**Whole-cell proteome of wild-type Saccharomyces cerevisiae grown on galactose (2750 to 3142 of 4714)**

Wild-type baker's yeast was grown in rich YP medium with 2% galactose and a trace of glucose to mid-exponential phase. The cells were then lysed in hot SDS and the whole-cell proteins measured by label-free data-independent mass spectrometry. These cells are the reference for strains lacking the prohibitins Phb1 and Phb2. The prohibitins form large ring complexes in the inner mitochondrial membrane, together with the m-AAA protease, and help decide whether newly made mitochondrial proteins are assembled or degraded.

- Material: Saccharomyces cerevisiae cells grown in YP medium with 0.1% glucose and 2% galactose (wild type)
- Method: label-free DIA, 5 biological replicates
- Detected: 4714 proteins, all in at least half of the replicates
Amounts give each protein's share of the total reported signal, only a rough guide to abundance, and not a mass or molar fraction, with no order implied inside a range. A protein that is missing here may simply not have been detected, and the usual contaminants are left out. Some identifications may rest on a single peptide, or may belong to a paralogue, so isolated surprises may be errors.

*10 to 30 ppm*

- AAD14
- ABM1
- ACF2
- ACF4
- ADF1
- AGE1
- AIM11
- AIM23
- AIM34
- ALD3
- ALR1
- ANT1
- APL1
- APN2
- APT2
- ARG2
- ATG20
- ATG21
- ATP25
- AZF1
- BDP1
- BEM3
- BET1
- BET2
- BIG1
- BIK1
- BIM1
- BMT6
- BNA2
- BOL2
- BRE2
- BRR2
- BSP1
- BUD14
- BUD17
- BUD22
- BUD3
- BUD31
- BUL1
- BXI1
- CAB5
- CAC2
- CAF120
- CBS2/UFD2
- CDC123
- CDC36
- CDC50
- CDC8
- CDD1
- CEM1
- CFD1
- CHK1/PKH1
- CKS1
- CLA4
- CMC1
- CNE1
- COA3
- COG2
- COG7
- COS8
- COX17
- CPR8
- CSG2
- CST26
- CST6
- CUS1
- CWC25
- CWC27
- CYK3
- CYR1
- DCC1
- DCD1
- DCG1
- DCN1
- DMA2
- DML1
- DOT6
- DRN1
- DSE4
- DSS4
- DYN1
- EAF1
- ECM31
- EFM3
- ELP6
- EMC4
- ENV9
- ERG7
- ESC1
- EXO70
- FAA2
- FAL1
- FAU1
- FOX2
- FYV8
- FZO1
- GAL83
- GCN5
- GCR2
- GEM1
- GEP3
- GID8
- GIM3
- GIS1
- GIT1
- GLC8
- GND2
- GPB2
- GPI13
- GPI15
- GRX8
- GTB1
- GUF1
- GYL1
- GYP7
- GYP8
- HAA1
- HAT2
- HEM25
- HER2
- HIR2
- HNT2
- IBD2
- ICE2
- IDS2
- IFH1
- IGO1
- IMP2'
- INM2
- INN1
- IOC2
- IPI1
- IRC21
- IRC5
- IRC6
- ISA1
- KAP114
- KCC4
- KCS1
- LAM4
- LCB5
- LMO1
- LRO1
- LST8
- MAG1
- MAL32/MAL12
- MBP1
- MDJ2
- MDL1
- MDS3
- MED4
- MET1
- MET8
- MFT1
- MGA2
- MGS1
- MHP1
- MIG1
- MIP1
- MIX23
- MKS1
- MLP2
- MMP1
- MMS2
- MOD5
- MOG1
- MOT3
- MPE1
- MRF1
- MRM1
- MRPL37
- MRPL44
- MRX3
- MRX9
- MSN4
- MSO1
- MTC3
- MTO1
- MYO4
- NAT3
- NDC80
- NEO1
- NGL2
- NPP1
- NPR3
- NUF2
- NUP49
- NUP53
- NUT1
- OCA6
- OPT1
- ORC1
- ORC3
- OSH3
- PAN2
- PCL6
- PDE2
- PDR1
- PEP12
- PEP5
- PET112
- PET127
- PET54
- PEX1
- PEX10
- PEX13
- PFD1
- PGC1
- PHO2
- PHO23
- PIK1
- PKH1
- PKH3
- PKP2
- PLP1
- POF1
- POL3
- POP4
- POP5
- POP6
- PPH3
- PPM2
- PRI2
- PRM8
- PRP11
- PRP18
- PRP28
- PRP4
- PSK1/PSK2
- PSY2
- PSY4
- PTC4
- QDR2
- RAD50
- RAF1
- RAM1
- RAV1
- RAX1
- RBA50
- RCN1
- RCY1
- RDS3
- RER2
- RGA1
- RHO4
- RIM20
- RKR1
- RMD1
- RNH202
- ROK1
- ROT1
- RPA14
- RPB10
- RPM2
- RQC1
- RQT4
- RRP40
- RRT2
- RRT8
- RSE1
- RSM22
- RTR1
- RTT109
- SAF1
- SAM3
- SAP190
- SCY1
- SEA4
- SEC10
- SEC3
- SEC39
- SEC5
- SEC6
- SEC8
- SEN1
- SEN54
- SET3
- SFK1
- SFP1
- SGF29
- SGF73
- SGM1
- SHE3
- SHE9
- SHQ1
- SIN4
- SIR3
- SKG1
- SKN1
- SKP2
- SKY1
- SLS1
- SLU7
- SMC2
- SMF2
- SNF12
- SNF3
- SNU23
- SNU71
- SOG2
- SOL4
- SPC110
- SPC19
- SPC34
- SPP381
- SPT20
- SPT7
- SPT8
- SQS1
- SRB2
- SRB5
- SSF2
- SSL2
- SST2
- STE18
- STE4
- STF1
- STR3
- STT4
- SWC4
- SWD2
- SWI1
- SYF1
- TAF10
- TAF11
- TAF7
- TCO89
- TDA2
- TEL2
- TEX1
- TFB1
- TFB3
- TFB6
- TFC3
- TFC4
- TGL3
- THI80
- THP2
- TIM12
- TLG1
- TLG2
- TOR1
- TPK1
- TPN1
- TPT1
- TRZ1
- TY2B-LR1/TY2B-F/TY2B-GR2
- UBC8
- UBP10
- UBP13
- UBP15
- UBX3
- UNG1
- URH1
- USO1
- UTP30
- VAM3
- VHR2/VHR1
- VMA11
- VMS1
- VPS25
- VPS33
- YBL059W
- YBR085C-A
- YBR225W
- YCR043C
- YDL180W
- YDR109C
- YDR338C
- YFH7
- YFR045W
- YGL114W
- YGL185C
- YGL242C
- YIL077C
- YKL023W
- YLL032C
- YLR001C
- YLR407W
- YML096W
- YMR130W
- YNL320W
- YNR040W
- YOL107W
- YOR111W
- YOR238W
- YOR385W
- YPL109C
- YPL245W
- YRF1-3/YRF1-7/YRF1-1/…
- YSF3
- YTA6
- YTA7